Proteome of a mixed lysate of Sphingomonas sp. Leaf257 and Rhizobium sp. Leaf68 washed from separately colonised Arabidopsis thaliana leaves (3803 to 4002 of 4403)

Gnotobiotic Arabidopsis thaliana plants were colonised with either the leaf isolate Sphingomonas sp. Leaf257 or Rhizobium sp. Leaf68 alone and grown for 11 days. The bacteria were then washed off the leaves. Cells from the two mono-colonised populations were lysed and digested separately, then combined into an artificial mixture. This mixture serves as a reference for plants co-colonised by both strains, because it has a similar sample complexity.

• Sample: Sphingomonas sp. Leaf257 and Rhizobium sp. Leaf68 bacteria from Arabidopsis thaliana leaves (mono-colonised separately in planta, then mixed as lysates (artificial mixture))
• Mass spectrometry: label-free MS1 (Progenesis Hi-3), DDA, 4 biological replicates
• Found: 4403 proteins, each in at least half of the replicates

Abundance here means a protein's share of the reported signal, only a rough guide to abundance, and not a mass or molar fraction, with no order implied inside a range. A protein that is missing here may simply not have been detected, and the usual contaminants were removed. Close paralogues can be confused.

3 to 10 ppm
Id	Protein name	Matched species
1736231.3.peg.1008		Rhizobium sp. Leaf68
1736231.3.peg.1070	Flagellar basal-body rod protein FlgC	Rhizobium sp. Leaf68
1736231.3.peg.1258	Transcriptional regulator, AcrR family	Rhizobium sp. Leaf68
1736231.3.peg.1369	Protein containing domains DUF404, DUF407, DUF403	Rhizobium sp. Leaf68
1736231.3.peg.1438	alpha-L-arabinofuranosidase (EC 3.2.1.55)	Rhizobium sp. Leaf68
1736231.3.peg.1587	putative lipoprotein	Rhizobium sp. Leaf68
1736231.3.peg.1604	Cell cycle transcriptional regulator CtrA	Rhizobium sp. Leaf68
1736231.3.peg.1645	RND efflux system, inner membrane transporter	Rhizobium sp. Leaf68
1736231.3.peg.1664	Arsenate reductase (EC 1.20.4.1) glutaredoxin-coupled, glutaredoxin-like family	Rhizobium sp. Leaf68
1736231.3.peg.1693	SAM-dependent methyltransferase	Rhizobium sp. Leaf68
1736231.3.peg.1802	hypothetical protein	Rhizobium sp. Leaf68
1736231.3.peg.1857	Thioredoxin reductase (EC 1.8.1.9)	Rhizobium sp. Leaf68
1736231.3.peg.1953	Sarcosine oxidase	Rhizobium sp. Leaf68
1736231.3.peg.2009	ClpXP protease specificity-enhancing factor SspBalpha	Rhizobium sp. Leaf68
1736231.3.peg.2174	FIG110192: hypothetical protein	Rhizobium sp. Leaf68
1736231.3.peg.2253	hypothetical protein	Rhizobium sp. Leaf68
1736231.3.peg.2460	FIG00005326: uncharacterized protein	Rhizobium sp. Leaf68
1736231.3.peg.2539	N-acetylglucosamine-6-phosphate deacetylase (EC 3.5.1.25)	Rhizobium sp. Leaf68
1736231.3.peg.254	hypothetical protein	Rhizobium sp. Leaf68
1736231.3.peg.2587	Dipeptide ABC transporter, ATP-binding protein DppF (TC 3.A.1.5.2)	Rhizobium sp. Leaf68
1736231.3.peg.2680	hypothetical protein	Rhizobium sp. Leaf68
1736231.3.peg.2844	Periplasmic aromatic aldehyde oxidoreductase, iron-sulfur subunit YagT	Rhizobium sp. Leaf68
1736231.3.peg.2953	Putative inner membrane protein	Rhizobium sp. Leaf68
1736231.3.peg.3028	Magnesium and cobalt efflux protein CorC	Rhizobium sp. Leaf68
1736231.3.peg.3286	Transporter, LysE family	Rhizobium sp. Leaf68
1736231.3.peg.3314	Transcriptional regulator, GntR family	Rhizobium sp. Leaf68
1736231.3.peg.365	3-dehydroquinate dehydratase II (EC 4.2.1.10)	Rhizobium sp. Leaf68
1736231.3.peg.3664	Mlr3248 protein	Rhizobium sp. Leaf68
1736231.3.peg.3666	Mlr3252 protein	Rhizobium sp. Leaf68
1736231.3.peg.3715	FIG00450953: hypothetical protein	Rhizobium sp. Leaf68
1736231.3.peg.3722	Transcriptional regulator, MarR family	Rhizobium sp. Leaf68
1736231.3.peg.3794	Transcriptional regulator, GntR family	Rhizobium sp. Leaf68
1736231.3.peg.3880	Oxidoreductase, zinc-binding dehydrogenase family (EC 1.1.1.-)	Rhizobium sp. Leaf68
1736231.3.peg.4044	Transcriptional regulator, Xre family	Rhizobium sp. Leaf68
1736231.3.peg.4078	SAM-dependent methyltransferase	Rhizobium sp. Leaf68
1736231.3.peg.4116	hypothetical protein	Rhizobium sp. Leaf68
1736231.3.peg.4173	Transcriptional regulator, GntR family	Rhizobium sp. Leaf68
1736231.3.peg.4192	STRUCTURAL ELEMENTS	Rhizobium sp. Leaf68
1736231.3.peg.4379	YdcF-like protein	Rhizobium sp. Leaf68
1736231.3.peg.4497	ABC transporter, substrate-binding protein (cluster 10, nitrate/sulfonate/bicarbonate)	Rhizobium sp. Leaf68
1736231.3.peg.4617	Transcriptional regulator, LacI family	Rhizobium sp. Leaf68
1736231.3.peg.599	hypothetical protein	Rhizobium sp. Leaf68
1736231.3.peg.65	Zinc uptake regulation protein Zur	Rhizobium sp. Leaf68
1736231.3.peg.773	Transcriptional regulator, MerR family	Rhizobium sp. Leaf68
1736309.3.peg.1007	Undecaprenyl-diphosphatase (EC 3.6.1.27)	Sphingomonas sp. Leaf257
1736309.3.peg.1151	Methylmalonyl-CoA mutase (EC 5.4.99.2) / B12 binding domain of Methylmalonyl-CoA mutase (EC 5.4.99.2)	Sphingomonas sp. Leaf257
1736309.3.peg.138	RNA binding S1 domain protein	Sphingomonas sp. Leaf257
1736309.3.peg.1402	hypothetical protein	Sphingomonas sp. Leaf257
1736309.3.peg.1443	Precorrin-3B C(17)-methyltransferase (EC 2.1.1.131)	Sphingomonas sp. Leaf257
1736309.3.peg.1494	putative transcriptional regulator protein	Sphingomonas sp. Leaf257
1736309.3.peg.1557	transposase Tn3 family protein	Sphingomonas sp. Leaf257
1736309.3.peg.1674	hypothetical protein	Sphingomonas sp. Leaf257
1736309.3.peg.1728	Monofunctional biosynthetic peptidoglycan transglycosylase	Sphingomonas sp. Leaf257
1736309.3.peg.1777	hypothetical protein	Sphingomonas sp. Leaf257
1736309.3.peg.1811	Transcription elongation factor GreB	Sphingomonas sp. Leaf257
1736309.3.peg.2292	hypothetical protein	Sphingomonas sp. Leaf257
1736309.3.peg.2451	hypothetical protein	Sphingomonas sp. Leaf257
1736309.3.peg.2467	Phosphoglycolate phosphatase (EC 3.1.3.18)	Sphingomonas sp. Leaf257
1736309.3.peg.3036	hypothetical protein	Sphingomonas sp. Leaf257
1736309.3.peg.3341	Uncharacterized amino acid permease, GabP family	Sphingomonas sp. Leaf257
1736309.3.peg.3378	Xylosidase/arabinosidase	Sphingomonas sp. Leaf257
1736309.3.peg.357	Rossmann fold nucleotide-binding protein Smf possibly involved in DNA uptake	Sphingomonas sp. Leaf257
1736309.3.peg.3618	hypothetical protein	Sphingomonas sp. Leaf257
1736309.3.peg.4094	Single-stranded-DNA-specific exonuclease RecJ	Sphingomonas sp. Leaf257
1736309.3.peg.4219	L-serine dehydratase, beta subunit (EC 4.3.1.17) / L-serine dehydratase, alpha subunit (EC 4.3.1.17)	Sphingomonas sp. Leaf257
1736309.3.peg.478	hypothetical protein	Sphingomonas sp. Leaf257
1736309.3.peg.937	Flagellar basal-body rod protein FlgC	Sphingomonas sp. Leaf257

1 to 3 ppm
Id	Description	Organism
1736231.3.peg.1030	Probable low-affinity inorganic phosphate transporter	Rhizobium sp. Leaf68
1736231.3.peg.1147	hypothetical protein	Rhizobium sp. Leaf68
1736231.3.peg.1180	Toxin HigB / Protein kinase domain of HipA	Rhizobium sp. Leaf68
1736231.3.peg.1230	Outer membrane lipoprotein Blc	Rhizobium sp. Leaf68
1736231.3.peg.1232	Transcriptional regulator, RpiR family	Rhizobium sp. Leaf68
1736231.3.peg.1239	Transcriptional regulator, DeoR family	Rhizobium sp. Leaf68
1736231.3.peg.1368	Small protein containing transglutaminase-like domain	Rhizobium sp. Leaf68
1736231.3.peg.139	Metal-dependent hydrolases of the beta-lactamase superfamily I	Rhizobium sp. Leaf68
1736231.3.peg.1439	Transcriptional regulator, ArsR family	Rhizobium sp. Leaf68
1736231.3.peg.1484	protein of unknown function DUF1244	Rhizobium sp. Leaf68
1736231.3.peg.1491	Uncharacterized protein SMc04000	Rhizobium sp. Leaf68
1736231.3.peg.1532	Nuclease inhibitor	Rhizobium sp. Leaf68
1736231.3.peg.1535	Tol-Pal system-associated acyl-CoA thioesterase	Rhizobium sp. Leaf68
1736231.3.peg.1623	Urea ABC transporter, substrate-binding protein UrtA	Rhizobium sp. Leaf68
1736231.3.peg.1754	hypothetical protein	Rhizobium sp. Leaf68
1736231.3.peg.183	Ribosome association toxin RatA	Rhizobium sp. Leaf68
1736231.3.peg.1839	HTH-type transcriptional regulator PetP	Rhizobium sp. Leaf68
1736231.3.peg.184	DNA topology modulation protein FlaR	Rhizobium sp. Leaf68
1736231.3.peg.1868	hypothetical protein	Rhizobium sp. Leaf68
1736231.3.peg.1877	Glutathione S-transferase (EC 2.5.1.18)	Rhizobium sp. Leaf68
1736231.3.peg.1917	Ethanolamine permease	Rhizobium sp. Leaf68
1736231.3.peg.1952	Sarcosine oxidase	Rhizobium sp. Leaf68
1736231.3.peg.1981	Acetyltransferase, GNAT family	Rhizobium sp. Leaf68
1736231.3.peg.2053	Exonuclease III	Rhizobium sp. Leaf68
1736231.3.peg.2061	hypothetical protein	Rhizobium sp. Leaf68
1736231.3.peg.2125	Efflux ABC transporter, ATP-binding protein	Rhizobium sp. Leaf68
1736231.3.peg.213	hypothetical protein	Rhizobium sp. Leaf68
1736231.3.peg.2183	Undecaprenyl diphosphate synthase (EC 2.5.1.31)	Rhizobium sp. Leaf68
1736231.3.peg.2191	Lipid-A-disaccharide synthase (EC 2.4.1.182)	Rhizobium sp. Leaf68
1736231.3.peg.228	Cytochrome c oxidase (cbb3-type) subunit CcoP (EC 1.9.3.1)	Rhizobium sp. Leaf68
1736231.3.peg.2283	Spermidine/putrescine import ABC transporter ATP-binding protein PotA (TC 3.A.1.11.1)	Rhizobium sp. Leaf68
1736231.3.peg.2284	Hydantoinase/oxoprolinase family protein	Rhizobium sp. Leaf68
1736231.3.peg.2303	2,4-dienoyl-CoA reductase	Rhizobium sp. Leaf68
1736231.3.peg.2316	Esterase/lipase	Rhizobium sp. Leaf68
1736231.3.peg.2327	Putative polysaccharide deacetylase	Rhizobium sp. Leaf68
1736231.3.peg.2362	Glycosyl transferase, group 1	Rhizobium sp. Leaf68
1736231.3.peg.2418	Glutaminase (EC 3.5.1.2)	Rhizobium sp. Leaf68
1736231.3.peg.2434	NAD-dependent formate dehydrogenase beta subunit	Rhizobium sp. Leaf68
1736231.3.peg.2479	hypothetical protein	Rhizobium sp. Leaf68
1736231.3.peg.2575	hypothetical protein	Rhizobium sp. Leaf68
1736231.3.peg.2644	hypothetical protein	Rhizobium sp. Leaf68
1736231.3.peg.270	Coproporphyrinogen III oxidase, oxygen-independent (EC 1.3.99.22)	Rhizobium sp. Leaf68
1736231.3.peg.2727	ABC transporter, substrate-binding protein (cluster 3, basic aa/glutamine/opines)	Rhizobium sp. Leaf68
1736231.3.peg.2808	L,D-transpeptidase	Rhizobium sp. Leaf68
1736231.3.peg.2955	Small molecule metabolism	Rhizobium sp. Leaf68
1736231.3.peg.3090	Gamma-glutamyl-putrescine oxidase (EC1.4.3.-)	Rhizobium sp. Leaf68
1736231.3.peg.313	FIG020313: hypothetical protein	Rhizobium sp. Leaf68
1736231.3.peg.3143	RND efflux system, membrane fusion protein	Rhizobium sp. Leaf68
1736231.3.peg.3193	hypothetical protein	Rhizobium sp. Leaf68
1736231.3.peg.3230	Phosphonate utilization associated acetyltransferase	Rhizobium sp. Leaf68
1736231.3.peg.3248	Osmoprotectant ABC transporter ATP-binding subunit YehX	Rhizobium sp. Leaf68
1736231.3.peg.3267	Malto-oligosyltrehalose synthase (EC 5.4.99.15)	Rhizobium sp. Leaf68
1736231.3.peg.3272	Mlr2298 protein	Rhizobium sp. Leaf68
1736231.3.peg.344	L-amino acid ABC transporter (Glu/Asp/His/...), permease protein 1 AapQ	Rhizobium sp. Leaf68
1736231.3.peg.3491	alpha-galactosidase (EC 3.2.1.22)	Rhizobium sp. Leaf68
1736231.3.peg.3509	hypothetical protein	Rhizobium sp. Leaf68
1736231.3.peg.3566	hypothetical protein	Rhizobium sp. Leaf68
1736231.3.peg.3676	Positive regulator of CheA protein activity (CheW)	Rhizobium sp. Leaf68
1736231.3.peg.3764	16S rRNA processing protein RimM	Rhizobium sp. Leaf68
1736231.3.peg.3780	(2E,6E)-farnesyl diphosphate synthase (EC 2.5.1.10)	Rhizobium sp. Leaf68
1736231.3.peg.3786	hypothetical protein	Rhizobium sp. Leaf68
1736231.3.peg.3831	Putative periplasmic protein YibQ, distant homology with nucleoside diphosphatase and polysaccharide deacetylase	Rhizobium sp. Leaf68
1736231.3.peg.3848	Nitrogen regulatory protein P-II, GlnK	Rhizobium sp. Leaf68
1736231.3.peg.385	Putative pre-16S rRNA nuclease YqgF	Rhizobium sp. Leaf68
1736231.3.peg.3892	Uncharacterized protein RSP_1104	Rhizobium sp. Leaf68
1736231.3.peg.3902	Phosphoenolpyruvate synthase regulatory protein	Rhizobium sp. Leaf68
1736231.3.peg.3925	FIG061771: ATP-dependent nuclease subunit A	Rhizobium sp. Leaf68
1736231.3.peg.3928	tRNA threonylcarbamoyladenosine biosynthesis protein TsaE / Phosphotransferase involved in threonylcarbamoyladenosine t(6)A37 formation in tRNA	Rhizobium sp. Leaf68
1736231.3.peg.4048	Glutamine synthetase type III (EC 6.3.1.2)	Rhizobium sp. Leaf68
1736231.3.peg.4055	hypothetical protein	Rhizobium sp. Leaf68
1736231.3.peg.4065	Capsule polysaccharide export protein	Rhizobium sp. Leaf68
1736231.3.peg.4343	Histidine ammonia-lyase (EC 4.3.1.3)	Rhizobium sp. Leaf68
1736231.3.peg.4378	Acyl-CoA:1-acyl-sn-glycerol-3-phosphate acyltransferase (EC 2.3.1.51)	Rhizobium sp. Leaf68
1736231.3.peg.4380	Cell-division-associated, ABC-transporter-like signaling protein FtsX	Rhizobium sp. Leaf68
1736231.3.peg.4422	hypothetical protein	Rhizobium sp. Leaf68
1736231.3.peg.4425	Oxidoreductase, molybdopterin-binding	Rhizobium sp. Leaf68
1736231.3.peg.4461	TPR domain protein, putative component of TonB system	Rhizobium sp. Leaf68
1736231.3.peg.4507	TPR repeat, SEL1 subfamily	Rhizobium sp. Leaf68
1736231.3.peg.4565	hypothetical protein	Rhizobium sp. Leaf68
1736231.3.peg.4578	hypothetical protein	Rhizobium sp. Leaf68
1736231.3.peg.4582	hypothetical protein	Rhizobium sp. Leaf68
1736231.3.peg.540	Oxidoreductase	Rhizobium sp. Leaf68
1736231.3.peg.541	Oxidoreductase	Rhizobium sp. Leaf68
1736231.3.peg.547	Lipopolysaccharide export system permease protein LptF	Rhizobium sp. Leaf68
1736231.3.peg.591	Efflux ABC transporter, permease/ATP-binding protein mlr7818	Rhizobium sp. Leaf68
1736231.3.peg.614	Methyltransferase type 11	Rhizobium sp. Leaf68
1736231.3.peg.628	Methyl-accepting chemotaxis protein	Rhizobium sp. Leaf68
1736231.3.peg.716	Predicted membrane protein (DUF2319)	Rhizobium sp. Leaf68
1736231.3.peg.821	Hypothetical protein of L-Asparaginase type 2-like superfamily	Rhizobium sp. Leaf68
1736231.3.peg.931	Threonylcarbamoyl-AMP synthase (EC 2.7.7.87) / SUA5 domain with internal deletion	Rhizobium sp. Leaf68
1736231.3.peg.971	Acyl-homoserine lactone-binding transcriptional activator, LuxR family	Rhizobium sp. Leaf68
1736309.3.peg.1080	transferase hexapeptide repeat containing protein	Sphingomonas sp. Leaf257
1736309.3.peg.1216	hypothetical protein	Sphingomonas sp. Leaf257
1736309.3.peg.1248	Transcriptional regulator	Sphingomonas sp. Leaf257
1736309.3.peg.1427	hypothetical protein	Sphingomonas sp. Leaf257
1736309.3.peg.1437	Uroporphyrinogen-III methyltransferase (EC 2.1.1.107)	Sphingomonas sp. Leaf257
1736309.3.peg.1491	Beta-propeller domains of methanol dehydrogenase type	Sphingomonas sp. Leaf257
1736309.3.peg.1605	Transposase, mutator type	Sphingomonas sp. Leaf257
1736309.3.peg.1675	hypothetical protein	Sphingomonas sp. Leaf257
1736309.3.peg.1702	DnaJ-class molecular chaperone	Sphingomonas sp. Leaf257
1736309.3.peg.1760	2-dehydro-3-deoxygalactonokinase (EC 2.7.1.58)	Sphingomonas sp. Leaf257
1736309.3.peg.183	hypothetical protein	Sphingomonas sp. Leaf257
1736309.3.peg.1982	beta-N-acetylglucosaminidase (EC 3.2.1.52)	Sphingomonas sp. Leaf257
1736309.3.peg.2043	hypothetical protein	Sphingomonas sp. Leaf257
1736309.3.peg.2067	Coupling protein VirD4, ATPase required for T-DNA transfer	Sphingomonas sp. Leaf257
1736309.3.peg.2137	Transposase, IS110 and IS111A family	Sphingomonas sp. Leaf257
1736309.3.peg.2260	FIG01423360: glycoside hydrolase	Sphingomonas sp. Leaf257
1736309.3.peg.2265	hypothetical protein	Sphingomonas sp. Leaf257
1736309.3.peg.2491	Lysophospholipid transporter LplT	Sphingomonas sp. Leaf257
1736309.3.peg.2605	UDP-galactopyranose mutase (EC 5.4.99.9)	Sphingomonas sp. Leaf257
1736309.3.peg.2617	hypothetical protein	Sphingomonas sp. Leaf257
1736309.3.peg.2704	Sialic acid-specific 9-O-acetylesterase	Sphingomonas sp. Leaf257
1736309.3.peg.2780	hypothetical protein	Sphingomonas sp. Leaf257
1736309.3.peg.3027	hypothetical protein	Sphingomonas sp. Leaf257
1736309.3.peg.3250	ABC-type antimicrobial peptide transport system, ATPase component	Sphingomonas sp. Leaf257
1736309.3.peg.3289	Outer membrane protein romA	Sphingomonas sp. Leaf257
1736309.3.peg.3465	phage Gp37Gp68 family protein	Sphingomonas sp. Leaf257
1736309.3.peg.359	hypothetical protein	Sphingomonas sp. Leaf257
1736309.3.peg.3623	FIG041266: ATP-dependent nuclease subunit B	Sphingomonas sp. Leaf257
1736309.3.peg.3626	tRNA threonylcarbamoyladenosine biosynthesis protein TsaE	Sphingomonas sp. Leaf257
1736309.3.peg.3756	hypothetical protein	Sphingomonas sp. Leaf257
1736309.3.peg.3856	16S rRNA (cytosine(967)-C(5))-methyltransferase (EC 2.1.1.176)	Sphingomonas sp. Leaf257
1736309.3.peg.3911	tRNA-5-carboxymethylaminomethyl-2-thiouridine(34) synthesis protein MnmG	Sphingomonas sp. Leaf257
1736309.3.peg.3947	Bll3818 protein	Sphingomonas sp. Leaf257
1736309.3.peg.396	beta-galactosidase (EC 3.2.1.23)	Sphingomonas sp. Leaf257
1736309.3.peg.4018	Potassium-transporting ATPase B chain (EC 3.6.3.12) (TC 3.A.3.7.1)	Sphingomonas sp. Leaf257
1736309.3.peg.4097	Uncharacterized aldehyde oxidase, 2Fe-2S subunit	Sphingomonas sp. Leaf257
1736309.3.peg.4107	Inner membrane component of TAM transport system	Sphingomonas sp. Leaf257
1736309.3.peg.4198	hypothetical protein	Sphingomonas sp. Leaf257
1736309.3.peg.4238	Inner membrane protein, KefB/KefC family	Sphingomonas sp. Leaf257
1736309.3.peg.4248	hypothetical protein	Sphingomonas sp. Leaf257
1736309.3.peg.4277	hypothetical protein	Sphingomonas sp. Leaf257
1736309.3.peg.643	hypothetical protein	Sphingomonas sp. Leaf257